Title: FTN_0984 (ABC transporter, ATP-binding protein), Francisella tularensis [A0Q6K7]

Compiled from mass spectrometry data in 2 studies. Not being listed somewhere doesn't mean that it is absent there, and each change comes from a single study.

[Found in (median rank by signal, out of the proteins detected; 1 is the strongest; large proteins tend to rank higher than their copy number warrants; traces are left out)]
cultured cells; #770 of 1300 (1 study)

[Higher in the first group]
lpxL null mutant vs wild type, both at 21 °C — membrane-enriched fraction of Francisella tularensis subsp. novicida U112 cultures — 1.6-fold (n=3)

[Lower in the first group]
lpxD1 null mutant vs wild type, both at 25 °C — membrane-enriched fraction of Francisella tularensis subsp. novicida U112 cultures — 1.8-fold (n=3)